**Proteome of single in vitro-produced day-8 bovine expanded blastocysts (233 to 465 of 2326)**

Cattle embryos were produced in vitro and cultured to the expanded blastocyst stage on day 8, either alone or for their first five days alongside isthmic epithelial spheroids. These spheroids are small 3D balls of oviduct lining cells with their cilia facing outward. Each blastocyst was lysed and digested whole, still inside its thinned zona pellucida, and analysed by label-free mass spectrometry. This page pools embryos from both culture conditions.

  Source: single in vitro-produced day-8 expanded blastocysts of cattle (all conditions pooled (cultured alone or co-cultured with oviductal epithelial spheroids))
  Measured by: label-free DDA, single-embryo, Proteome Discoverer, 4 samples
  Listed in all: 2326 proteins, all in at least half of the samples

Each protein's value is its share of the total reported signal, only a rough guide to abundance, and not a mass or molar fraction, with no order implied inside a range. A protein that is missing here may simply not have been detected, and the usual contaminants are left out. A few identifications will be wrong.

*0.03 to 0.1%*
  A0A3Q1M3L6 – Ig-like domain-containing protein
  A0A3Q1M7H9 – Cytochrome b-c1 complex subunit 2, mitochondrial
  A0AAA9T0J6 – Ig-like domain-containing protein
  A0AAF6YJZ6 – Small ribosomal subunit protein eS28
  ACAA2 – submitted name: Acetyl-CoA acyltransferase 2
  ACAT1 – Acetyl-CoA acetyltransferase, mitochondrial
  ACTR2 – Actin-related protein 2
  AKAP12 – submitted name: A-kinase anchoring protein 12
  ALDH7A1 – Alpha-aminoadipic semialdehyde dehydrogenase
  ANP32B – Acidic leucine-rich nuclear phosphoprotein 32 family member
  ARF3 – submitted name: ADP ribosylation factor 3
  ARHGDIA – Rho GDP-dissociation inhibitor 1
  ATIC – Bifunctional purine biosynthesis protein ATIC
  ATP2A2 – Calcium-transporting ATPase
  ATP5F1C – ATP synthase F(1) complex subunit gamma, mitochondrial
  ATP5PB – ATP synthase subunit b
  ATP6V1A – V-type proton ATPase catalytic subunit A
  BCAP31 – B-cell receptor-associated protein
  C1QBP – Complement component 1 Q subcomponent-binding protein, mitochondrial
  CAND1 – Cullin-associated NEDD8-dissociated protein 1
  CAPG – Macrophage-capping protein
  CAPZA1 – F-actin-capping protein subunit alpha
  CAPZB – F-actin-capping protein subunit beta
  CFDP2 – Endonuclease/exonuclease/phosphatase domain-containing protein
  CLIC4 – Chloride intracellular channel protein 4
  COTL1 – Coactosin-like protein
  CPNE3 – Copine-3
  CRYZ – Zeta-crystallin
  CSE1L – Exportin-2
  CSRP2 – Cysteine and glycine-rich protein 2
  CYB5R3 – NADH-cytochrome b5 reductase
  DBN1 – Drebrin
  DDOST – Dolichyl-diphosphooligosaccharide--protein glycosyltransferase 48 kDa subunit
  DDX3X – RNA helicase
  DDX5 – Probable ATP-dependent RNA helicase DDX5
  DSTN – submitted name: Destrin, actin depolymerizing factor
  EEF1B2 – Elongation factor 1-beta
  EIF2S1 – Eukaryotic translation initiation factor 2 subunit 1
  EIF3A – Eukaryotic translation initiation factor 3 subunit A
  EIF3B – Eukaryotic translation initiation factor 3 subunit B
  EIF3L – Eukaryotic translation initiation factor 3 subunit L
  EIF5A – submitted name: Eukaryotic translation initiation factor 5A
  EMID1 – submitted name: EMI domain containing 1
  ESD – S-formylglutathione hydrolase
  F1MKZ5 – 40S ribosomal protein S6
  FKBP4 – peptidylprolyl isomerase
  FSCN1 – Fascin
  G3BP1 – Ras GTPase-activating protein-binding protein 1
  GANAB – Neutral alpha-glucosidase AB
  GLRX – Glutaredoxin-1
  GPD1L – Glycerol-3-phosphate dehydrogenase
  GPI – Glucose-6-phosphate isomerase
  H-FABP – submitted name: Heart fatty acid-binding protein
  H1-5 – submitted name: H1.5 linker histone, cluster member
  HADHB – Trifunctional enzyme subunit beta, mitochondrial
  HK2 – Hexokinase-2
  HMGB1 – High mobility group protein B1
  HNRNPH1 – submitted name: Heteroous nuclear ribonucleoprotein H1
  HNRPC – submitted name: Heterogeneous nuclear ribonucleoprotein C (C1/C2)
  HSD17B11 – Estradiol 17-beta-dehydrogenase 11
  IDH3A – Isocitrate dehydrogenase
  IQGAP1 – Ras GTPase-activating-like protein IQGAP1
  JUP – Junction plakoglobin
  KARS1 – Lysine--tRNA ligase
  KPNB1 – Importin subunit beta-1
  LAP3 – Cytosol aminopeptidase
  LDHA – L-lactate dehydrogenase
  LMNA – Prelamin-A/C
  LMNB1 – Lamin-B1
  LOC101905894 – Large ribosomal subunit protein uL6
  LOC132342072 – 2-oxoglutarate dehydrogenase complex component E1
  LOC514170 – Cystatin domain-containing protein
  MOV10 – RNA helicase
  MTHFD1 – C-1-tetrahydrofolate synthase, cytoplasmic
  MTHFD1L – Monofunctional C1-tetrahydrofolate synthase, mitochondrial
  MYBBP1A – submitted name: MYB binding protein 1a
  MYO1C – Unconventional myosin-Ic
  MYO1D – Unconventional myosin-Id
  NACA – submitted name: Nascent polypeptide associated complex subunit alpha
  NLRP14 – submitted name: NLR family pyrin domain containing 14
  NONO – Non-POU domain-containing octamer-binding protein
  NSF – Vesicle-fusing ATPase
  P02081 – Hemoglobin fetal subunit beta
  PA2G4 – Proliferation-associated protein 2G4
  PACSIN2 – submitted name: Protein kinase C and casein kinase substrate in neurons 2
  PARK7 – Parkinson disease protein 7 homolog
  PC – Pyruvate carboxylase
  PDHA1 – Pyruvate dehydrogenase E1 component subunit alpha, somatic form, mitochondrial
  PDHB – Pyruvate dehydrogenase E1 component subunit beta, mitochondrial
  PNP – Purine nucleoside phosphorylase
  PPIB – Peptidyl-prolyl cis-trans isomerase B
  PRDX6 – Peroxiredoxin-6
  PSMD3 – 26S proteasome non-ATPase regulatory subunit 3
  PTGS2 – Prostaglandin G/H synthase 2
  QARS1 – Glutamine--tRNA ligase
  RAB7A – Ras-related protein Rab-7a
  RAP1B – Ras-related protein Rap-1b
  RBMX – submitted name: RNA binding motif protein X-linked
  RPL10 – Ribosomal protein L10e/L16 domain-containing protein
  RPL12 – Large ribosomal subunit protein uL11
  RPL14 – Large ribosomal subunit protein eL14
  RPL22 – Large ribosomal subunit protein eL22
  RPL23 – Large ribosomal subunit protein uL14
  RPL24 – Large ribosomal subunit protein eL24
  RPL26 – KOW domain-containing protein
  RPL27 – Large ribosomal subunit protein eL27
  RPL27A – Large ribosomal subunit protein uL15
  RPL28 – Large ribosomal subunit protein eL28
  RPL30 – Large ribosomal subunit protein eL30
  RPL38 – Large ribosomal subunit protein eL38
  RPL8 – Large ribosomal subunit protein uL2
  RPN2 – Dolichyl-diphosphooligosaccharide--protein glycosyltransferase subunit 2
  RPS10 – Small ribosomal subunit protein eS10
  RPS11 – Small ribosomal subunit protein uS17
  RPS24 – 40S ribosomal protein S24
  RPS25 – Small ribosomal subunit protein eS25
  RRBP1 – Ribosome-binding protein 1
  S100A14 – Protein S100-A14
  SDHA – Succinate dehydrogenase [ubiquinone] flavoprotein subunit, mitochondrial
  SEC61A1 – submitted name: SEC61 translocon subunit alpha 1
  SEPTIN11 – Septin
  SEPTIN7 – Septin
  SERPINA3-7 – submitted name: Endopin 2
  SLC16A1 – Monocarboxylate transporter 1
  SLC25A5 – ADP/ATP translocase
  SLC34A2 – Sodium-dependent phosphate transport protein 2B
  SRSF1 – Serine/arginine-rich splicing factor 1
  SSB – submitted name: Small RNA binding exonuclease protection factor La
  STOML2 – Stomatin-like protein 2, mitochondrial
  STT3A – Dolichyl-diphosphooligosaccharide--protein glycosyltransferase subunit STT3A
  TALDO1 – Transaldolase
  TARS1 – Threonine--tRNA ligase 1, cytoplasmic
  TMEM14C – Transmembrane protein 14C
  TOP1 – DNA topoisomerase I
  TPM1 – Tropomyosin alpha-4 chain
  TRIM28 – Transcription intermediary factor 1-beta
  UBA1 – Ubiquitin-like modifier-activating enzyme 1
  UCHL1 – Ubiquitin carboxyl-terminal hydrolase
  UQCRFS1 – submitted name: Ubiquinol-cytochrome c reductase, Rieske iron-sulfur polypeptide 1
  VIM – Vimentin
  WDR1 – WD repeat-containing protein 1

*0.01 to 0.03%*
  A0ABI0P544 – Calponin
  ABCB1 – ATP binding cassette subfamily B member 1
  ACCSL – submitted name: 1-aminocyclopropane-1-carboxylate synthase homolog (inactive) like
  ACSL3 – long-chain-fatty-acid--CoA ligase
  AFG3L2 – Mitochondrial inner membrane m-AAA protease component AFG3L2
  AK4 – Adenylate kinase 4, mitochondrial
  ANXA5 – Annexin
  ANXA8 – Annexin A8
  AP2B1 – AP-1 complex subunit beta-1
  ARPC2 – Actin-related protein 2/3 complex subunit 2
  ARPC4 – Actin-related protein 2/3 complex subunit 4
  ASRGL1 – Isoaspartyl peptidase/L-asparaginase
  ATP1B3 – Sodium/potassium-transporting ATPase subunit beta-3
  ATP6V1E1 – submitted name: ATPase H+ transporting V1 subunit E1
  CAPRIN1 – Caprin-1
  CDH1 – Cadherin-1
  CGN – Cingulin
  CLIP1 – submitted name: CAP-Gly domain containing linker protein 1
  CNIH2 – small monomeric GTPase
  COPA – Coatomer subunit alpha
  COX2 – Cytochrome c oxidase subunit 2
  COX4I1 – Cytochrome c oxidase subunit 4
  CTSL2 – submitted name: Cathepsin L2
  DDB1 – DNA damage-binding protein 1
  DDX39B – Spliceosome RNA helicase DDX39B
  DLAT – Dihydrolipoyllysine-residue acetyltransferase component of pyruvate dehydrogenase complex
  EIF3C – Eukaryotic translation initiation factor 3 subunit C
  EIF3E – Eukaryotic translation initiation factor 3 subunit E
  EIF3I – Eukaryotic translation initiation factor 3 subunit I
  EIF4G1 – submitted name: Eukaryotic translation initiation factor 4 gamma 1
  EPRS1 – Bifunctional glutamate/proline--tRNA ligase
  ETF1 – Eukaryotic peptide chain release factor subunit 1
  ETFA – Electron transfer flavoprotein subunit alpha
  FBL – submitted name: FBL protein
  FLNA – submitted name: Filamin A
  FUBP1 – Far upstream element-binding protein 1
  GM2A – submitted name: Ganglioside GM2 activator
  GNMT – submitted name: Glycine N-methyltransferase
  HDLBP – Vigilin
  HNRNPF – Heterogeneous nuclear ribonucleoprotein F
  HNRNPL – submitted name: Heteroous nuclear ribonucleoprotein L
  HNRNPR – submitted name: Heteroous nuclear ribonucleoprotein R
  HSD17B1 – submitted name: Hydroxysteroid 17-beta dehydrogenase 1
  IMPDH2 – Inosine-5'-monophosphate dehydrogenase
  INPP1 – Inositol polyphosphate 1-phosphatase
  IPO5 – submitted name: Importin 5
  KHSRP – Far upstream element-binding protein 2
  LAMP1 – Lysosome-associated membrane glycoprotein 1
  LGALS7 – Galectin
  LOC100141266 – Tubulin alpha chain
  LOC528262 – alkaline phosphatase
  LRPAP1 – submitted name: LDL receptor related protein associated protein 1
  MAGOH – submitted name: Mago homolog, exon junction complex subunit
  MLEC – Malectin
  NPAS2 – Large ribosomal subunit protein eL31
  NSFL1C – NSFL1 cofactor p47
  PABPC4 – Polyadenylate-binding protein
  PALLD – Palladin
  PCNA – Proliferating cell nuclear antigen
  PDLIM1 – submitted name: PDZ and LIM domain 1
  PLEC – Plectin
  PPID – Peptidyl-prolyl cis-trans isomerase D
  PSMC2 – 26S proteasome regulatory subunit 7
  PSMD13 – 26S proteasome non-ATPase regulatory subunit 13
  PTGES3 – Prostaglandin E synthase 3
  RAB10 – small monomeric GTPase
  RALB – small monomeric GTPase
  RANBP1 – Ran-specific GTPase-activating protein
  RARS1 – Arginine--tRNA ligase, cytoplasmic
  RBM14 – RNA-binding protein 14
  RPL21 – Large ribosomal subunit protein eL21
  RPS14 – Small ribosomal subunit protein uS11
  RPS6 – Small ribosomal subunit protein eS6
  S100A16 – Protein S100-A16
  SAFB – submitted name: Scaffold attachment factor B
  SAMM50 – Sorting and assembly machinery component 50 homolog
  SERBP1 – submitted name: SERPINE1 mRNA binding protein 1
  SF3B3 – Splicing factor 3B subunit 3
  SLC25A4 – ADP/ATP translocase
  SLC3A2 – submitted name: SLC3A2 protein
  SNRNP200 – U5 small nuclear ribonucleoprotein 200 kDa helicase
  SRSF6 – submitted name: Serine and arginine rich splicing factor 6
  SRSF7 – Serine/arginine-rich splicing factor 7
  SYNCRIP – submitted name: Synaptotagmin binding cytoplasmic RNA interacting protein
  TACSTD2 – Tumor-associated calcium signal transducer 2
  TMED10 – Transmembrane emp24 domain-containing protein 10
  TOMM40 – Mitochondrial import receptor subunit TOM40 homolog
  TPT1 – Translationally-controlled tumor protein
  UQCRB – Cytochrome b-c1 complex subunit 7
  UQCRC1 – Cytochrome b-c1 complex subunit 1, mitochondrial
  VAT1 – Synaptic vesicle membrane protein VAT-1 homolog
  VSIG10L – Electron transfer flavoprotein subunit beta